# IL-17 receptor complex in wild-type mouse ST2 cells: IL-17 stimulation versus post-lysis ligand control

ST2 mouse stromal cells were stimulated for 15 minutes with Strep- and FLAG-tagged IL-17A, and the ligand-bound receptor complex was isolated by tandem affinity purification. In the control, the tagged ligand was added after lysis. IL-17A first binds IL-17RA, and IL-17RC joins the complex only afterwards.

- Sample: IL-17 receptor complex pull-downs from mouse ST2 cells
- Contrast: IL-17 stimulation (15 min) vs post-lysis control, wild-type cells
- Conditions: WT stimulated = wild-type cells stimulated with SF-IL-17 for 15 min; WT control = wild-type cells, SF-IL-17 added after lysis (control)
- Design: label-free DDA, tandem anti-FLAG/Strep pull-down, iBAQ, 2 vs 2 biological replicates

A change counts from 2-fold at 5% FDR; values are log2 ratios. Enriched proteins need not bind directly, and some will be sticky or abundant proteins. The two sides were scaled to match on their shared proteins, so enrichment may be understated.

Of 363 proteins tested, 1 was enriched.

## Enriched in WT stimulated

| gene | description | log2 ratio |
| --- | --- | --- |
| Il17rc | Interleukin-17 receptor C | +5.8 |

IL-17RC is strongly enriched after stimulation of live cells, consistent with its recruitment to the ligand–IL-17RA pair rather than direct binding to the ligand in lysate. With only two purifications per group, known signalling components such as ACT1 and TRAF6 may fall short of detection as changed.